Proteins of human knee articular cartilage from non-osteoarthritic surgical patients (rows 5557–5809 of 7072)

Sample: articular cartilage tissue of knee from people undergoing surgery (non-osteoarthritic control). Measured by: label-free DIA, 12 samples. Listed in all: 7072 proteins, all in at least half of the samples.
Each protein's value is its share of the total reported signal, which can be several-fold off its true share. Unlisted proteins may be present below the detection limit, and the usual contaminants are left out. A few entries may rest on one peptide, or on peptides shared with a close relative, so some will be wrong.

gene	accession	name	amount (ppm)	detected_in
ZNF638	Q14966	Zinc finger protein 638	5.2	12/12
MCM5	P33992	DNA replication licensing factor MCM5	5.1	11/12
KCT2	Q8NC54	Keratinocyte-associated transmembrane protein 2	5.1	12/12
ZFR	Q96KR1	Zinc finger RNA-binding protein	5.1	12/12
WDFY3	Q8IZQ1	WD repeat and FYVE domain-containing protein 3	5.1	10/12
PWP2	Q15269	Periodic tryptophan protein 2 homolog	5.1	10/12
PRKAR1B	P31321	cAMP-dependent protein kinase type I-beta regulatory subunit	5.1	6/12
DNAAF5	Q86Y56	Dynein axonemal assembly factor 5	5.1	12/12
RNGTT	O60942	mRNA-capping enzyme	5.1	10/12
UBR3	Q6ZT12	E3 ubiquitin-protein ligase UBR3	5.1	10/12
FBXL8	Q96CD0	F-box/LRR-repeat protein 8	5.1	12/12
SLC5A3	P53794	Sodium/myo-inositol cotransporter	5.1	11/12
ZMYND11	Q15326	Zinc finger MYND domain-containing protein 11	5.1	12/12
NUP35	Q8NFH5	Nucleoporin NUP35	5.1	12/12
DBH	P09172	Dopamine beta-hydroxylase	5.1	11/12
RGCC	Q9H4X1	Regulator of cell cycle RGCC	5.1	7/12
EBNA1BP2	Q99848	Probable rRNA-processing protein EBP2	5.1	10/12
AXL	P30530	Tyrosine-protein kinase receptor UFO	5.1	12/12
GLMN	Q92990	Glomulin	5.1	11/12
STRBP	Q96SI9	Spermatid perinuclear RNA-binding protein	5.1	7/12
ARHGAP9	Q9BRR9	Rho GTPase-activating protein 9	5.1	9/12
KCTD21	Q4G0X4	BTB/POZ domain-containing protein KCTD21	5.1	10/12
TPRG1L	Q5T0D9	Tumor protein p63-regulated gene 1-like protein	5.1	9/12
SH3BP2	P78314	SH3 domain-binding protein 2	5.1	8/12
XPO4	Q9C0E2	Exportin-4	5.1	11/12
SASH3	O75995	SAM and SH3 domain-containing protein 3	5.1	11/12
CNPY4	Q8N129	Protein canopy homolog 4	5.1	11/12
MTPAP	Q9NVV4	Poly(A) RNA polymerase, mitochondrial	5.1	9/12
CGGBP1	Q9UFW8	CGG triplet repeat-binding protein 1	5.1	12/12
FAAH	O00519	Fatty-acid amide hydrolase 1	5.1	10/12
OSBPL11	Q9BXB4	Oxysterol-binding protein-related protein 11	5.1	12/12
PDPK1	O15530	3-phosphoinositide-dependent protein kinase 1	5.1	8/12
ICOSLG	O75144	ICOS ligand	5.1	8/12
AP5Z1	O43299	AP-5 complex subunit zeta-1	5	10/12
LIG3	P49916	DNA ligase 3	5	11/12
FARP2	O94887	FERM, ARHGEF and pleckstrin domain-containing protein 2	5	11/12
ADGRL4	Q9HBW9	Adhesion G protein-coupled receptor L4	5	10/12
B4GALNT3	Q6L9W6	Beta-1,4-N-acetylgalactosaminyltransferase 3	5	7/12
ANK3	Q12955	Ankyrin-3	5	12/12
PAK4	O96013	Serine/threonine-protein kinase PAK 4	5	12/12
RAVER1	Q8IY67	Ribonucleoprotein PTB-binding 1	5	12/12
PPP2R2D	Q66LE6	Serine/threonine-protein phosphatase 2A 55 kDa regulatory subunit B delta isoform	5	11/12
DPP8	Q6V1X1	Dipeptidyl peptidase 8	5	11/12
THAP11	Q96EK4	THAP domain-containing protein 11	5	10/12
SLC17A5	Q9NRA2	Sialin	5	12/12
LARP4B	Q92615	La-related protein 4B	5	10/12
B3GNT9	Q6UX72	UDP-GlcNAc:betaGal beta-1,3-N-acetylglucosaminyltransferase 9	5	11/12
CSNK1D	P48730	Casein kinase I isoform delta	5	10/12
ZDHHC20	Q5W0Z9	Palmitoyltransferase ZDHHC20	5	7/12
CLCN3	P51790	H(+)/Cl(-) exchange transporter 3	5	11/12
PLCG1	P19174	1-phosphatidylinositol 4,5-bisphosphate phosphodiesterase gamma-1	5	12/12
ALG9	Q9H6U8	Alpha-1,2-mannosyltransferase ALG9	5	10/12
PUS7	Q96PZ0	Pseudouridylate synthase 7 homolog	5	9/12
DOCK8	Q8NF50	Dedicator of cytokinesis protein 8	5	12/12
FBXO9	Q9UK97	F-box only protein 9	5	6/12
ACOX3	O15254	Peroxisomal acyl-coenzyme A oxidase 3	5	10/12
CLASP1	Q7Z460	CLIP-associating protein 1	5	11/12
SLC9A6	Q92581	Sodium/hydrogen exchanger 6	5	12/12
HEATR5B	Q9P2D3	HEAT repeat-containing protein 5B	5	11/12
EPHB3	P54753	Ephrin type-B receptor 3	5	11/12
ASAP3	Q8TDY4	Arf-GAP with SH3 domain, ANK repeat and PH domain-containing protein 3	5	9/12
LILRB4	Q8NHJ6	Leukocyte immunoglobulin-like receptor subfamily B member 4	5	9/12
SOX5	P35711	Transcription factor SOX-5	5	10/12
NUP88	Q99567	Nuclear pore complex protein Nup88	4.9	12/12
SLC67A1	Q96BI1	Solute carrier family 67 member A1	4.9	10/12
BBS7	Q8IWZ6	BBSome complex member BBS7	4.9	12/12
ATG4B	Q9Y4P1	Cysteine protease ATG4B	4.9	9/12
TRMT1	Q9NXH9	tRNA (guanine(26)-N(2))-dimethyltransferase	4.9	10/12
RPL7L1	Q6DKI1	Ribosomal protein uL30-like	4.9	11/12
GP1BA	P07359	Platelet glycoprotein Ib alpha chain	4.9	10/12
PATL1	Q86TB9	Protein PAT1 homolog 1	4.9	8/12
EXOSC10	Q01780	Exosome complex component 10	4.9	12/12
ZFYVE1	Q9HBF4	Zinc finger FYVE domain-containing protein 1	4.9	9/12
PIGR	P01833	Polymeric immunoglobulin receptor	4.9	10/12
ARFGEF1	Q9Y6D6	Brefeldin A-inhibited guanine nucleotide-exchange protein 1	4.9	12/12
SHC1	P29353	SHC-transforming protein 1	4.9	12/12
MICAL2	O94851	[F-actin]-monooxygenase MICAL2	4.9	6/12
TMCO4	Q5TGY1	Transmembrane and coiled-coil domain-containing protein 4	4.9	9/12
CCDC86	Q9H6F5	Coiled-coil domain-containing protein 86	4.9	9/12
CTH	P32929	Cystathionine gamma-lyase	4.9	12/12
ITPR3	Q14573	Inositol 1,4,5-trisphosphate-gated calcium channel ITPR3	4.9	12/12
FEZ2	Q9UHY8	Fasciculation and elongation protein zeta-2	4.9	9/12
CUX1	Q13948	Protein CASP	4.9	12/12
WDFY4	Q6ZS81	WD repeat- and FYVE domain-containing protein 4	4.9	10/12
NOP9	Q86U38	Nucleolar protein 9	4.9	12/12
ZNF185	O15231	Zinc finger protein 185	4.9	8/12
RPS6KB1	P23443	Ribosomal protein S6 kinase beta-1	4.9	10/12
TIMMDC1	Q9NPL8	Complex I assembly factor TIMMDC1, mitochondrial	4.9	12/12
TRMT1L	Q7Z2T5	tRNA (guanine(27)-N(2))-dimethyltransferase	4.9	9/12
MAST3	O60307	Microtubule-associated serine/threonine-protein kinase 3	4.9	8/12
INTS13	Q9NVM9	Integrator complex subunit 13	4.9	11/12
C2CD5	Q86YS7	C2 domain-containing protein 5	4.9	12/12
BTAF1	O14981	TATA-binding protein-associated factor 172	4.9	11/12
SRGAP1	Q7Z6B7	SLIT-ROBO Rho GTPase-activating protein 1	4.8	12/12
DPF2	Q92785	Zinc finger protein ubi-d4	4.8	12/12
TMEM181	Q9P2C4	Transmembrane protein 181	4.8	11/12
CACHD1	Q5VU97	VWFA and cache domain-containing protein 1	4.8	8/12
TERF2	Q15554	Telomeric repeat-binding factor 2	4.8	11/12
PAPLN	O95428	Papilin	4.8	11/12
POMGNT2	Q8NAT1	Protein O-linked-mannose beta-1,4-N-acetylglucosaminyltransferase 2	4.8	11/12
DHTKD1	Q96HY7	2-oxoadipate dehydrogenase complex component E1	4.8	12/12
SERAC1	Q96JX3	Protein SERAC1	4.8	9/12
TIMM23	O14925	Mitochondrial import inner membrane translocase subunit Tim23	4.8	10/12
NMNAT3	Q96T66	Nicotinamide/nicotinic acid mononucleotide adenylyltransferase 3	4.8	8/12
RGL2	O15211	Ral guanine nucleotide dissociation stimulator-like 2	4.8	11/12
TMEM87B	Q96K49	Transmembrane protein 87B	4.8	10/12
NOL9	Q5SY16	Polynucleotide 5'-hydroxyl-kinase NOL9	4.8	8/12
IRAG1	Q9Y6F6	Inositol 1,4,5-triphosphate receptor associated 1	4.8	8/12
BRD3	Q15059	Bromodomain-containing protein 3	4.8	9/12
RUFY3	Q7L099	Protein RUFY3	4.8	10/12
WDR26	Q9H7D7	WD repeat-containing protein 26	4.8	12/12
HIP1R	O75146	Huntingtin-interacting protein 1-related protein	4.8	10/12
MT-CO3	P00414	Cytochrome c oxidase subunit 3	4.8	6/12
DICER1	Q9UPY3	Endoribonuclease Dicer	4.8	7/12
RELL1	Q8IUW5	RELT-like protein 1	4.8	8/12
EFHD1	Q9BUP0	EF-hand domain-containing protein D1	4.8	11/12
SLC25A15	Q9Y619	Mitochondrial ornithine transporter 1	4.8	11/12
TMEM115	Q12893	Transmembrane protein 115	4.8	6/12
SDF2L1	Q9HCN8	Stromal cell-derived factor 2-like protein 1	4.8	10/12
TAMM41	Q96BW9	Phosphatidate cytidylyltransferase, mitochondrial	4.8	10/12
ERCC2	P18074	General transcription and DNA repair factor IIH helicase subunit XPD	4.8	9/12
SCLY	Q96I15	Selenocysteine lyase	4.8	12/12
KATNAL1	Q9BW62	Katanin p60 ATPase-containing subunit A-like 1	4.8	6/12
ARID1B	Q8NFD5	AT-rich interactive domain-containing protein 1B	4.8	12/12
IRGQ	Q8WZA9	Immunity-related GTPase family Q protein	4.8	12/12
POGLUT2	Q6UW63	Protein O-glucosyltransferase 2	4.8	11/12
SLC12A2	P55011	Solute carrier family 12 member 2	4.8	12/12
WDR33	Q9C0J8	pre-mRNA 3' end processing protein WDR33	4.7	9/12
FBXW9	Q5XUX1	F-box/WD repeat-containing protein 9	4.7	11/12
POGZ	Q7Z3K3	Pogo transposable element with ZNF domain	4.7	11/12
BECN1	Q14457	Beclin-1	4.7	8/12
FBXO3	Q9UK99	F-box only protein 3	4.7	10/12
GMIP	Q9P107	GEM-interacting protein	4.7	9/12
KCTD7	Q96MP8	BTB/POZ domain-containing protein KCTD7	4.7	10/12
GPCPD1	Q9NPB8	Glycerophosphocholine phosphodiesterase GPCPD1	4.7	10/12
DHX38	Q92620	Pre-mRNA-splicing factor ATP-dependent RNA helicase PRP16	4.7	12/12
RBM6	P78332	RNA-binding protein 6	4.7	8/12
ITPK1	Q13572	Inositol-tetrakisphosphate 1-kinase	4.7	12/12
MSH3	P20585	DNA mismatch repair protein Msh3	4.7	9/12
DMXL1	Q9Y485	DmX-like protein 1	4.7	9/12
NAV1	Q8NEY1	Neuron navigator 1	4.7	12/12
TTC39B	Q5VTQ0	Tetratricopeptide repeat protein 39B	4.7	8/12
RALGAPA1	Q6GYQ0	Ral GTPase-activating protein subunit alpha-1	4.7	12/12
AVL9	Q8NBF6	Late secretory pathway protein AVL9 homolog	4.7	8/12
GLIPR1	P48060	Glioma pathogenesis-related protein 1	4.7	11/12
PPIP5K2	O43314	Inositol hexakisphosphate and diphosphoinositol-pentakisphosphate kinase 2	4.7	12/12
GUCY1A1	Q02108	Guanylate cyclase soluble subunit alpha-1	4.7	10/12
ATL1	Q8WXF7	Atlastin-1	4.7	12/12
TLR8	Q9NR97	Toll-like receptor 8	4.7	6/12
KAT7	O95251	Histone acetyltransferase KAT7	4.7	8/12
INSR	P06213	Insulin receptor	4.7	11/12
CCDC90B	Q9GZT6	Coiled-coil domain-containing protein 90B, mitochondrial	4.7	6/12
HEATR3	Q7Z4Q2	HEAT repeat-containing protein 3	4.7	10/12
ATXN2	Q99700	Ataxin-2	4.7	11/12
ZZEF1	O43149	Zinc finger ZZ-type and EF-hand domain-containing protein 1	4.7	12/12
ICAM3	P32942	Intercellular adhesion molecule 3	4.7	9/12
CDK2AP1	O14519	Cyclin-dependent kinase 2-associated protein 1	4.7	6/12
TMEM104	Q8NE00	Transmembrane protein 104	4.7	6/12
RNF40	O75150	E3 ubiquitin-protein ligase BRE1B	4.7	12/12
SAMD4B	Q5PRF9	Protein Smaug homolog 2	4.7	12/12
ANKRD28	O15084	Serine/threonine-protein phosphatase 6 regulatory ankyrin repeat subunit A	4.7	9/12
DDX60L	Q5H9U9	Probable ATP-dependent RNA helicase DDX60-like	4.7	9/12
IRF2BP2	Q7Z5L9	Interferon regulatory factor 2-binding protein 2	4.7	12/12
NUDT12	Q9BQG2	NAD-capped RNA hydrolase NUDT12	4.7	9/12
COX8A	P10176	Cytochrome c oxidase subunit 8A, mitochondrial	4.7	6/12
SLC8B1	Q6J4K2	Mitochondrial sodium/calcium exchanger protein	4.7	8/12
FBXO17	Q96EF6	F-box only protein 17	4.7	9/12
DENND3	A2RUS2	DENN domain-containing protein 3	4.7	8/12
LRRK1	Q38SD2	Leucine-rich repeat serine/threonine-protein kinase 1	4.6	6/12
RELCH	Q9P260	RAB11-binding protein RELCH	4.6	12/12
MTFMT	Q96DP5	Methionyl-tRNA formyltransferase, mitochondrial	4.6	8/12
SMC5	Q8IY18	Structural maintenance of chromosomes protein 5	4.6	7/12
NCOR1	O75376	Nuclear receptor corepressor 1	4.6	9/12
FGD5	Q6ZNL6	FYVE, RhoGEF and PH domain-containing protein 5	4.6	11/12
BCR	P11274	Breakpoint cluster region protein	4.6	12/12
SESN3	P58005	Sestrin-3	4.6	9/12
REL	Q04864	Proto-oncogene c-Rel	4.6	10/12
TCTN3	Q6NUS6	Tectonic-3	4.6	7/12
ECHDC2	Q86YB7	Enoyl-CoA hydratase domain-containing protein 2, mitochondrial	4.6	11/12
DGKZ	Q13574	Diacylglycerol kinase zeta	4.6	10/12
CYFIP2	Q96F07	Cytoplasmic FMR1-interacting protein 2	4.6	11/12
TFCP2	Q12800	Alpha-globin transcription factor CP2	4.6	10/12
PRORP	O15091	Mitochondrial ribonuclease P catalytic subunit	4.6	11/12
GET1	O00258	Guided entry of tail-anchored proteins factor 1	4.6	6/12
C11orf96	Q7Z7L8	Uncharacterized protein C11orf96	4.6	9/12
PRMT3	O60678	Protein arginine N-methyltransferase 3	4.6	10/12
TRUB1	Q8WWH5	Pseudouridylate synthase TRUB1	4.6	11/12
ARID1A	O14497	AT-rich interactive domain-containing protein 1A	4.6	10/12
KDM1A	O60341	Lysine-specific histone demethylase 1A	4.6	12/12
GTF2F1	P35269	General transcription factor IIF subunit 1	4.6	12/12
TRAF6	Q9Y4K3	TNF receptor-associated factor 6	4.6	12/12
NUP153	P49790	Nuclear pore complex protein Nup153	4.6	12/12
WDR19	Q8NEZ3	WD repeat-containing protein 19	4.6	11/12
PCSK9	Q8NBP7	Proprotein convertase subtilisin/kexin type 9	4.6	10/12
PHF14	O94880	PHD finger protein 14	4.6	10/12
GGA1	Q9UJY5	ADP-ribosylation factor-binding protein GGA1	4.6	12/12
HMGN5	P82970	High mobility group nucleosome-binding domain-containing protein 5	4.6	12/12
ARHGAP35	Q9NRY4	Rho GTPase-activating protein 35	4.6	11/12
CDC27	P30260	Cell division cycle protein 27 homolog	4.5	9/12
GGT7	Q9UJ14	Glutathione hydrolase 7	4.5	9/12
WDR81	Q562E7	WD repeat-containing protein 81	4.5	12/12
FAM8A1	Q9UBU6	Protein FAM8A1	4.5	9/12
SMARCD2	Q92925	SWI/SNF-related matrix-associated actin-dependent regulator of chromatin subfamily D member 2	4.5	11/12
TJAP1	Q5JTD0	Tight junction-associated protein 1	4.5	10/12
PLCL2	Q9UPR0	Inactive phospholipase C-like protein 2	4.5	9/12
CALCOCO2	Q13137	Calcium-binding and coiled-coil domain-containing protein 2	4.5	12/12
CRNKL1	Q9BZJ0	Crooked neck-like protein 1	4.5	11/12
CAMLG	P49069	Guided entry of tail-anchored proteins factor CAMLG	4.5	7/12
SLC5A6	Q9Y289	Sodium-dependent multivitamin transporter	4.5	6/12
MAP7D1	Q3KQU3	MAP7 domain-containing protein 1	4.5	12/12
NUP43	Q8NFH3	Nucleoporin Nup43	4.5	12/12
SLIT3	O75094	Slit homolog 3 protein	4.5	11/12
CLC	Q05315	Galectin-10	4.5	9/12
GNE	Q9Y223	Bifunctional UDP-N-acetylglucosamine 2-epimerase/N-acetylmannosamine kinase	4.5	12/12
BCAS3	Q9H6U6	BCAS3 microtubule associated cell migration factor	4.5	12/12
FGGY	Q96C11	FGGY carbohydrate kinase domain-containing protein	4.5	11/12
TMCC1	O94876	Transmembrane and coiled-coil domains protein 1	4.5	10/12
CDC123	O75794	Translation initiation factor eIF2 assembly protein	4.5	8/12
USP24	Q9UPU5	Ubiquitin carboxyl-terminal hydrolase 24	4.5	11/12
RFC3	P40938	Replication factor C subunit 3	4.5	9/12
ATP11B	Q9Y2G3	Phospholipid-transporting ATPase IF	4.5	11/12
PDE5A	O76074	cGMP-specific 3',5'-cyclic phosphodiesterase	4.5	9/12
CWC27	Q6UX04	Spliceosome-associated protein CWC27 homolog	4.5	9/12
SDK1	Q7Z5N4	Protein sidekick-1	4.5	10/12
PISD	Q9UG56	Phosphatidylserine decarboxylase proenzyme, mitochondrial	4.5	7/12
ARHGEF10L	Q9HCE6	Rho guanine nucleotide exchange factor 10-like protein	4.5	11/12
ELOVL5	Q9NYP7	Very long chain fatty acid elongase 5	4.5	6/12
ATP2C1	P98194	Calcium-transporting ATPase type 2C member 1	4.5	12/12
NPR1	P16066	Atrial natriuretic peptide receptor 1	4.4	9/12
FHIP2A	Q5W0V3	FHF complex subunit HOOK interacting protein 2A	4.4	12/12
COBLL1	Q53SF7	Cordon-bleu protein-like 1	4.4	12/12
HACE1	Q8IYU2	E3 ubiquitin-protein ligase HACE1	4.4	12/12
NRBP2	Q9NSY0	Nuclear receptor-binding protein 2	4.4	10/12
ARHGEF11	O15085	Rho guanine nucleotide exchange factor 11	4.4	11/12
MCM2	P49736	DNA replication licensing factor MCM2	4.4	10/12
ANKS1A	Q92625	Ankyrin repeat and SAM domain-containing protein 1A	4.4	11/12
NVL	O15381	Nuclear valosin-containing protein-like	4.4	8/12
EMC6	Q9BV81	ER membrane protein complex subunit 6	4.4	12/12
MRPL55	Q7Z7F7	Large ribosomal subunit protein mL55	4.4	10/12
CSGALNACT1	Q8TDX6	Chondroitin sulfate N-acetylgalactosaminyltransferase 1	4.4	12/12
MORC3	Q14149	MORC family CW-type zinc finger protein 3	4.4	10/12
ROBO1	Q9Y6N7	Roundabout homolog 1	4.4	10/12
PDS5A	Q29RF7	Sister chromatid cohesion protein PDS5 homolog A	4.4	12/12
CRTC1	Q6UUV9	CREB-regulated transcription coactivator 1	4.4	8/12
USP13	Q92995	Ubiquitin carboxyl-terminal hydrolase 13	4.4	8/12
ANKLE2	Q86XL3	Ankyrin repeat and LEM domain-containing protein 2	4.4	10/12
FBXL18	Q96ME1	F-box/LRR-repeat protein 18	4.4	12/12
CDK12	Q9NYV4	Cyclin-dependent kinase 12	4.4	8/12
SPAG7	O75391	Sperm-associated antigen 7	4.4	10/12
ENDOG	Q14249	Endonuclease G, mitochondrial	4.4	10/12
RUFY2	Q8WXA3	RUN and FYVE domain-containing protein 2	4.4	11/12
DDX41	Q9UJV9	Probable ATP-dependent RNA helicase DDX41	4.4	11/12
RNF214	Q8ND24	RING finger protein 214	4.4	11/12